## Sus scrofa NCF2 neutrophil cytosol factor 2

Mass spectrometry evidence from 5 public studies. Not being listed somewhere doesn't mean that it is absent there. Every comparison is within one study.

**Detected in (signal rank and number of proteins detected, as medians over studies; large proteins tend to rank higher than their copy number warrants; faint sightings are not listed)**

- airway leukocytes — #500 of 2400 (1 study)
- peripheral blood mononuclear cells — #810 of 2800 (1 study)
- lung — #1400 of 4600 (1 study)
- lung — #1600 of 6100 (1 study)
- lung lower lobe — #1400 of 3200 (1 study)
- lung upper lobe — #1400 of 2900 (1 study)